Title: C18C4.5 – GRIP domain-containing protein, Caenorhabditis elegans [H2KYV8]

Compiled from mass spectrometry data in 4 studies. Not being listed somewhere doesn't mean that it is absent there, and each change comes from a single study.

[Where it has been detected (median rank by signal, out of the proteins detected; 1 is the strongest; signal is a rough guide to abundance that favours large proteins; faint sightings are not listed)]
• young adult | no. 600 of 5400 (1 study)
• dauer larva | no. 1700 of 3100 (1 study)
• larva | no. 1900 of 3300 (1 study)
• whole body | no. 3200 of 4900 (2 studies, 3000 to 3500)